Title: Gallus gallus ABI1 (Uncharacterized protein)

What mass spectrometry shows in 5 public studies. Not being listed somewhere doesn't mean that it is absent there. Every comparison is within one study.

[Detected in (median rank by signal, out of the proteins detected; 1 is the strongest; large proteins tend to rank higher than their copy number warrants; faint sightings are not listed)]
  bursa of Fabricius (Gallus gallus with Reticuloendotheliosis virus) | #1100 of 5600 (1 study)
  DT40 cells | #1400 of 6100 (1 study)
  chondrogenic micromass culture | #2000 of 5900 (1 study)
  midbrain | #3400 of 5800 (1 study)

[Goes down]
  day 15 vs day 1 of chondrogenic culture [chondrogenic micromass cultures from chicken embryonic limb bud chondroprogenitor cells]: 1.6-fold (n=3)
  day 6 vs day 1 of chondrogenic culture [chondrogenic micromass cultures from chicken embryonic limb bud chondroprogenitor cells]: 3.2-fold (n=3)

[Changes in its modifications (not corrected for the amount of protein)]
  S323 phosphorylation (E1BWJ8): diapause (cold storage at 16 °C for about a week) vs fresh [chicken embryos (blastoderm)]: 1.4-fold higher (n=3)